## Schizosaccharomyces pombe sam1 (S-adenosylmethionine synthase)

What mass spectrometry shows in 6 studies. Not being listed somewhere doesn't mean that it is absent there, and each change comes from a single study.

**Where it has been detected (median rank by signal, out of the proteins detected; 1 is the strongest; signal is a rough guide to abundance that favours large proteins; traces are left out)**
* cultured cells	rank 26 of 1800 (4 studies, 12 to 78)

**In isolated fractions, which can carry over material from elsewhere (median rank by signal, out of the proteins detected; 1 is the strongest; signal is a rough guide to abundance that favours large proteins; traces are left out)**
* cultured cells, culture medium	rank 64 of 2800 (1 study)

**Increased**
* thiamine (6 h, slp1 repression) vs 0 h, in fission yeast p41-nmt1:slp1 cells grown in EMM: 1.5-fold (n=4)
* phosphate-free medium for 8 h vs before starvation, in Schizosaccharomyces pombe whole-cell lysates: 1.3-fold